Title: Homo sapiens Epididymis secretory protein Li 22 (HEL-S-22)

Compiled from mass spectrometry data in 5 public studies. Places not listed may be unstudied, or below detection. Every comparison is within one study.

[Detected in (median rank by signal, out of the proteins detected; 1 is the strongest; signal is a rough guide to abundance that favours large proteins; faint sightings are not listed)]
- craniopharyngioma: #130 of 5300 (1 study)
- coronary artery smooth muscle cells: #130 of 3600 (2 studies, 110 to 140)
- T2 cells: #430 of 4700 (1 study)
- mitral valve: #180 of 780 (1 study)